Title: PA2021 – DUF3203 family protein, Pseudomonas aeruginosa

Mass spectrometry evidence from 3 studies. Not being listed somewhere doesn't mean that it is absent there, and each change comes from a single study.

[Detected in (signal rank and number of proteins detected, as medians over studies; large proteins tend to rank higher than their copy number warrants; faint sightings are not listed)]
  cultured cells	rank 2000 of 4100 (1 study)

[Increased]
  10 µM D3 vs DMSO — Pseudomonas aeruginosa PAO1 cells — 2.4x (n=4)

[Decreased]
  oxaborole-resistant mutant 5 vs wild type — Pseudomonas aeruginosa cultured in LB medium to early stationary phase — 3.2x (n=4)
  oxaborole-resistant mutant 7 vs wild type — Pseudomonas aeruginosa cultured in LB medium to early stationary phase — 3.1x (n=4)
  oxaborole-resistant mutant 10 vs wild type — Pseudomonas aeruginosa cultured in LB medium to early stationary phase — 3.7x (n=4)
  oxaborole-resistant mutant 11 vs wild type — Pseudomonas aeruginosa cultured in LB medium to early stationary phase — 3.9x (n=4)